== Triacylglycerol hydrolase DDHD2 (Ddhd2), Mus musculus ==

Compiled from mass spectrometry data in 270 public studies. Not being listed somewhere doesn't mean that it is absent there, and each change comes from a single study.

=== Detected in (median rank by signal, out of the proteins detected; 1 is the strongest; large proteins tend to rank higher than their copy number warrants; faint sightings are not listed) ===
  spermatocytes [no. 800 of 7000 (1 study)]
  adipose tissue [no. 1100 of 6500 (1 study)]
  brown adipose tissue [no. 960 of 4500 (10 studies, middle half 750 to 1100)]
  mini-oocytes [no. 1200 of 6000 (1 study)]
  gonadal white adipocytes [no. 1600 of 7600 (1 study)]
  oocytes [no. 1300 of 4700 (2 studies, 1100 to 1400)]
  gonadal adipose tissue [no. 1600 of 6400 (1 study)]
  jejunum [no. 1800 of 7600 (2 studies, 560 to 3100)]
  NSC-34 cells [no. 1800 of 6300 (1 study)]
  spermatogonia [no. 1900 of 5900 (2 studies, 1300 to 2400)]
  retinal progenitor cells [no. 1700 of 4700 (1 study)]
  cortex [no. 2000 of 6700 (1 study)]
  late 1-cell embryo [no. 1900 of 5200 (2 studies, 1700 to 2000)]
  MII oocytes [no. 1900 of 5200 (2 studies, 1600 to 2100)]
  MH22a cells [no. 2100 of 6300 (1 study)]
  N9 microglia [no. 2100 of 6300 (1 study)]
  epididymal white adipose tissue [no. 2000 of 5500 (4 studies, 1700 to 2100)]
  thalamus [no. 2500 of 8800 (1 study)]
  pancreas [no. 2300 of 7400 (2 studies, 460 to 4200)]
  nucleus pulposus [no. 1800 of 4300 (1 study)]
  late 2-cell embryo [no. 2000 of 5200 (2 studies, 1700 to 2300)]
  MutuDC cells [no. 2200 of 6400 (1 study)]
  ML-1 cells [no. 2300 of 7000 (1 study)]
  subcutaneous white adipose tissue [no. 2200 of 6100 (3 studies, 1700 to 2300)]
  cortical astrocytes [no. 2300 of 6500 (1 study)]
  corpus callosum [no. 2200 of 5100 (2 studies, 1700 to 2700)]
  small intestine [no. 2400 of 6000 (2 studies, 1800 to 2900)]
  cerebral cortex [no. 2500 of 6500 (10 studies, middle half 2400 to 2900)]
  E0771 cells [no. 2400 of 6000 (1 study)]
  subcutaneous adipose tissue [no. 2500 of 6200 (2 studies, 2300 to 2800)]
  brain [no. 2500 of 5900 (26 studies, middle half 1900 to 3100)]
  hippocampus [no. 2300 of 5200 (25 studies, middle half 2100 to 3000)]
  CGR8 cells [no. 2500 of 6000 (1 study)]
  LM3 cells [no. 2500 of 5800 (1 study)]
  nucleus accumbens [no. 2400 of 5400 (1 study)]
  intestine [no. 2600 of 6000 (4 studies, 1100 to 4500)]
  prefrontal cortex [no. 2600 of 5600 (4 studies, 2000 to 3400)]
  visceral adipose tissue [no. 2800 of 6400 (2 studies, 2400 to 3100)]
  blood myeloid cells [no. 2700 of 6000 (1 study)]
  B16-F10 cells [no. 3000 of 7400 (1 study)]
  stomach [no. 3000 of 7100 (1 study)]
  heart [no. 2500 of 5200 (4 studies, 790 to 4200)]
  bone marrow-derived macrophages [no. 2800 of 6300 (6 studies, 1800 to 4200)]
  pancreatic islets [no. 3000 of 7200 (4 studies, 2800 to 3100)]
  primary myoblasts [no. 2800 of 6000 (1 study)]
  hippocampal neurons [no. 3200 of 8000 (1 study)]
  striatum [no. 2700 of 5700 (7 studies, 210 to 4300)]
  large intestine [no. 3100 of 7300 (1 study)]
  Th2 cells [no. 3200 of 7200 (1 study)]
  fibroblasts [no. 3300 of 7900 (1 study)]
  podocytes [no. 3200 of 7400 (1 study)]
  testis [no. 3300 of 7800 (4 studies, 2600 to 4500)]
  Ba/F3 cells [no. 2800 of 5300 (2 studies)]
  full-grown oocytes [no. 2500 of 4200 (1 study)]
  bone marrow inflammatory monocytes [no. 3100 of 6700 (1 study)]
  hypothalamus [no. 3100 of 6300 (5 studies, 2300 to 3500)]
  forebrain [no. 3400 of 7600 (1 study)]
  embryonic fibroblasts [no. 3200 of 6500 (13 studies, middle half 2400 to 3600)]
  calvarial osteoblasts [no. 2800 of 4800 (1 study)]
  aorta [no. 2600 of 4200 (2 studies, 2300 to 3000)]
  C2C12 cells [no. 3200 of 6100 (2 studies, 3100 to 3300)]
  heart left ventricle [no. 3000 of 5100 (1 study)]
  cultured microglia [no. 3500 of 7000 (1 study)]
  midbrain [no. 3000 of 5100 (1 study)]
  cultured hippocampal neurons [no. 2800 of 4400 (1 study)]
  embryonic stem cells [no. 3200 of 5900 (12 studies, middle half 3000 to 3600)]
  B cells [no. 3700 of 7500 (1 study)]
  CLU177 cells [no. 2700 of 4100 (1 study)]
  round spermatids [no. 3600 of 7000 (1 study)]
  activated CD4+ T cells [no. 2900 of 4400 (1 study)]
  RAW264.7 cells [no. 3200 of 5500 (2 studies, 3100 to 3300)]
  NIH-3T3 cells [no. 3500 of 6200 (4 studies, 3000 to 4200)]
  pluripotent stem cells [no. 3700 of 7000 (1 study)]
  spinal cord macrophages [no. 4000 of 8400 (1 study)]
  Neuro-2a cells [no. 3700 of 7200 (2 studies, 3300 to 4200)]
  liver [no. 3500 of 6400 (22 studies, middle half 2500 to 4100)]
  BV-2 cells [no. 4000 of 8100 (1 study)]
  cortical neurons [no. 3700 of 6600 (2 studies, 2500 to 4800)]
  bone marrow neutrophils [no. 2900 of 4200 (1 study)]
  small cell lung cancer cells [no. 3400 of 5700 (1 study)]
  microglia [no. 3900 of 7400 (3 studies, 3700 to 4200)]
  bone marrow [no. 4000 of 7600 (2 studies, 2800 to 5200)]
  cerebellum [no. 3800 of 6600 (5 studies, 2200 to 4000)]
  lung [no. 4200 of 8000 (4 studies, 3500 to 5500)]
  ileum [no. 3700 of 6100 (1 study)]
  mIMCD3 cells [no. 3500 of 5400 (1 study)]
  peritoneal macrophages [no. 3900 of 6800 (1 study)]
  tenocytes [no. 3800 of 6200 (1 study)]
  cancer-associated fibroblasts [no. 3600 of 5500 (1 study)]
  preosteoclasts [no. 3600 of 5600 (1 study)]
  kidney [no. 3900 of 6700 (5 studies, 1200 to 4300)]
  immortalized bone marrow-derived macrophages [no. 3700 of 5700 (2 studies, 3200 to 4100)]
  glomeruli [no. 4800 of 9700 (1 study)]
  diaphragm [no. 3900 of 6100 (1 study)]
  B16 cells [no. 3700 of 5600 (1 study)]
  lung fibroblasts [no. 4200 of 7100 (1 study)]
  IMG microglial cells [no. 4400 of 7700 (2 studies, 4200 to 4600)]
  spleen [no. 4600 of 8500 (4 studies, 2700 to 5200)]
  thoracic aorta [no. 4500 of 7900 (1 study)]
  hepatoma cells [no. 4700 of 8600 (1 study)]
  dorsal root ganglion [no. 4500 of 7600 (2 studies, 3300 to 5700)]
  blood progenitor cells [no. 4700 of 8300 (1 study)]
  CD8+ T cells [no. 4300 of 6900 (3 studies, 3500 to 4500)]
  pancreatic cancer cells [no. 4500 of 7100 (1 study)]
  spinal cord stem cell cultures [no. 4700 of 7700 (1 study)]
  J774A.1 cells [no. 4100 of 5900 (1 study)]
  retina [no. 4600 of 7300 (1 study)]
  sciatic nerve [no. 4500 of 6700 (4 studies, 3000 to 4800)]
  neuroblastoma tumor [no. 4900 of 8200 (2 studies, 4200 to 5700)]
  MIN6 cells [no. 5000 of 8300 (1 study)]
  muscle stem cells [no. 4500 of 6900 (1 study)]
  colon [no. 5400 of 8700 (2 studies, 5100 to 5700)]
  Hepa 1-6 cells [no. 5200 of 7800 (1 study)]
  T cells [no. 5100 of 7400 (1 study)]
  ovary [no. 5300 of 7900 (1 study)]
  mammary xenograft tumor (Homo sapiens with Mus musculus) [no. 5600 of 8100 (1 study)]

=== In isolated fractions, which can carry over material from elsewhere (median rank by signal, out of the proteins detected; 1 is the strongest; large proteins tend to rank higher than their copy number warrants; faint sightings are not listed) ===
  cerebral cortex, synaptoneurosomes [no. 2500 of 8600 (1 study)]

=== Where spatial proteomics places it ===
  cytoplasm [liver]

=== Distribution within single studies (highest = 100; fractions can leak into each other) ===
  4-cell embryo 100, MII oocytes 92, late 1-cell embryo 91, 8-cell embryo 83, down to blastocyst 43
  cultured microglia 100, BV-2 cells 80, microglia 10
  brain 100, liver 65, kidney 53
  heart 100, brain 68, gonadal adipose tissue 67, subcutaneous white adipose tissue 64, down to lung 24

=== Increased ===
  LPS + IL-4 stimulation vs naive [primary B cells from mouse lymph nodes, activated in culture]: 3.6× (n=3)
  LPS and IL-4 (24 h) vs naive [CD19+ B cells sorted from lymph nodes of adult C57BL/6 mice]: 3.1× (n=3)
  4 weeks vs 1 week of age [brain of C57BL/6J mice]: 2.7× (n=9)
  24 h of epiblast-like cell induction vs untreated [mouse embryonic stem cells (E14TG2a) differentiated towards epiblast-like cells]: 1.7× (n=4)
  48 h of epiblast-like cell induction vs untreated [mouse embryonic stem cells (E14TG2a) differentiated towards epiblast-like cells]: 1.7× (n=4)
  2iL to serum/LIF for 7 days vs 2iL [mouse E14Tg2a embryonic stem cells]: 1.9× (n=3)
  differentiated enterocyte-like state (Wnt inhibition with IWP-2) vs crypt-like state (Wnt stimulation with CHIR99021) [mini-gut organoids grown from mouse Lgr5+ intestinal stem cells in Matrigel]: 3× (n=3)
  differentiated (Wnt inhibition, IWP-2) vs crypt-like (Wnt stimulation, CHIR99021) [mini-gut organoids grown in Matrigel from mouse Lgr5+ intestinal stem cells]: 3.3× (n=3)
  ethanol vs untreated, in wild-type cells [mouse kidney medullary (KM) cells]: quantified only in WT EtOH (n=3)
  ethanol vs untreated, in Bbs4 knockout cells [mouse kidney medullary (KM) cells]: quantified only in Bbs4 KO EtOH (n=3)
  Coasy ASO vs control ASO, both on CDAHFD [liver of mice]: 1.9× (n=6)
  lanifibranor (30 mg/kg, 21 days) vs vehicle [liver of female Lal-/- (lysosomal acid lipase-deficient) mice]: 3.2× (n=4)
  hepatocyte-specific Atg7 knockout vs control [cytoplasmic fraction of livers from 3-month-old C57BL/6 mice]: 2×
  IL-4 vs untreated [cultured primary mouse mast cells]: 1.5× (n=4)
  IgE and IL-4 vs untreated [cultured primary mouse mast cells]: 1.7× (n=4)
  IL-4 and IL-33 vs untreated [cultured primary mouse mast cells]: 1.5× (n=4)
  IgE, IL-4 and IL-33 vs untreated [cultured primary mouse mast cells]: 1.6× (n=4)
  tirapazamine-resistant subline (kept in 5 µM tirapazamine) vs parental line [mouse MH22a hepatoma cells]: 1.3× (n=3)
  4F mini-oocytes (day 21) vs in vivo fully grown oocytes [oocyte-like cells (mini-oocytes) induced in culture from mouse embryonic stem cells vs fully grown oocytes collected from ovaries of mice]: 5.1× (n=3)
  8F mini-oocytes (day 21) vs in vivo fully grown oocytes [oocyte-like cells (mini-oocytes) induced in culture from mouse embryonic stem cells vs fully grown oocytes collected from ovaries of mice]: 3.7× (n=3)
  Mettl9 knockout vs wild type [neural stem cells differentiated in culture from mouse E14 embryonic stem cells]: quantified only in Mettl9 KO (n=3)
  cold (5 °C) vs thermoneutral (30 °C), 3 weeks [subcutaneous white adipose tissue of male C57BL/6J mice]: 3.8× (n=5)

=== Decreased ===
  CYLD-deficient vs wild-type, day 3 of reprogramming [mouse embryonic fibroblasts and early iPSC colonies during reprogramming with Yamanaka factors]: 1.9× (n=3)
  CYLD-deficient vs wild-type, day 4 of reprogramming [mouse embryonic fibroblasts and early iPSC colonies during reprogramming with Yamanaka factors]: 1.8× (n=3)
  serum/LIF steady state vs 2iL ground state [mouse E14Tg2a embryonic stem cells]: 1.6× (n=3)
  6-AN/Cys@ZIF-8 (24 h) vs untreated [mouse Hepa1-6 hepatoma cells]: 1.5× (n=4)
  DDHD2 knockout vs wild type, both unconditioned [dorsal hippocampus of 12-month-old mice]: quantified only in WT unconditioned (n=4)
  Pam3CSK4 priming then transfected Kdo2-lipid A vs untreated [immortalized bone-marrow-derived macrophages from mice]: 2.3× (n=3)
  hepatocyte Tsc1 knockout vs wild type [livers of adult female mice after 24 h fasting]: 1.4× (n=4)
  hepatocyte Tsc1 knockout with RagA GTP vs wild type [livers of adult female mice after 24 h fasting]: 1.5× (n=4)
  postnatal day 15 vs day 10 [oocytes isolated from mouse ovaries]: 2.2× (n=6)
  cerulein-induced acute pancreatitis vs sham [pancreas of mice]: 1.9× (n=6)
  IFN-γ and LPS (24 h) vs untreated [mouse RAW264.7 macrophage cell line]: 3.8× (n=3, technical repeats)
  zygotene vs leptotene spermatocytes [sorted male germ cells from mouse testis]: 1.6× (n=3)
  early diplotene vs late pachytene spermatocytes [sorted male germ cells from mouse testis]: 1.9× (n=3)

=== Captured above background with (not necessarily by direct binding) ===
  ATG7(2) pull-down vs empty vector pull-down [anti-FLAG pull-downs from Atg7 knockout mouse embryonic fibroblasts]: 2.2× (n=3)

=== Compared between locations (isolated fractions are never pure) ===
  MoVes vs large EVs [extracellular vesicles from mouse 4T1 breast cancer cells]: 2× lower (n=3)
  isolated brain endothelial cells vs full brain tissue [Mus musculus]: 18× lower (n=4)
  dorsal spinal cord vs dorsal root ganglia [Mus musculus]: 1.8× higher (n=6)
  kidney vs brain [Mus musculus]: 1.9× lower (n=2)
  kidney vs liver, ZT7 [Mus musculus nuclear extract]: 2× lower (n=3)
  kidney vs liver, ZT10 [Mus musculus nuclear extract]: 2.8× higher (n=3)
  liver vs brain [Mus musculus]: 1.5× lower (n=2)
  pDC vs cDC2 [Mus musculus]: 2× higher (n=4)
  TIS vs parental cell lysate [Mus musculus T-cell blasts]: 40× higher (n=3)

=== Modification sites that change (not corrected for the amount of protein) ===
  S447 phosphorylation (Q80Y98): insulin stimulation vs no insulin, both untreated [3T3-L1 adipocytes differentiated in culture from fibroblasts]: 1.8× lower (n=4)
  S447 phosphorylation (Q80Y98): chronic insulin vs untreated, both insulin-stimulated [mouse 3T3-L1 adipocytes differentiated in culture]: 1.5× lower (n=4)
  S447 phosphorylation (Q80Y98): dexamethasone vs untreated, both insulin-stimulated [mouse 3T3-L1 adipocytes differentiated in culture]: 1.7× higher (n=4)
  S447 phosphorylation (Q80Y98): long-acting glucagon analogue vs vehicle, chow diet [liver of mice]: 2.3× higher (n=4)
  S447 phosphorylation (Q80Y98): 450 mOsm/l medium vs 350 mOsm/l control, both at 37 °C [quiescent primary lung fibroblasts from mice, grown to confluence in culture]: 2× higher (n=2)
  S447 phosphorylation (Q80Y98): day 3 vs day 1 after plating, wild-type Erk1 [mouse NIH3T3 cell clones stably expressing human Erk1]: 2.2× higher (n=3)
  S447 phosphorylation (Q80Y98): day 3 vs day 1 after plating, Erk1 R84H [mouse NIH3T3 cell clones stably expressing human Erk1]: 2.4× higher (n=3)
  S447 phosphorylation (Q80Y98): norepinephrine (30 min) vs untreated [isolated pancreatic islets of mice]: 1.6× lower (n=3)
  S582 phosphorylation (Q80Y98): EPO vs untreated, wild-type JAK2 [mouse Ba/F3 pro-B cells expressing JAK2]: 1.9× higher (n=4)
  S601 phosphorylation (Q80Y98): pilocarpine-induced status epilepticus vs mock treatment, both 4 h after, diazepam given to both [hippocampus of adult male C57BL/6N mice]: 1.3× lower (n=4)
  T603 phosphorylation (Q80Y98): high KCl (56 mM, 5 min) vs low KCl (5.6 mM, 5 min) [cultured hippocampal neurons from mouse embryos (DIV21)]: 1.4× higher (n=4)
  T603 phosphorylation (Q80Y98): pilocarpine-induced status epilepticus vs mock treatment, both 4 h after, diazepam given to both [hippocampus of adult male C57BL/6N mice]: 1.4× lower (n=4)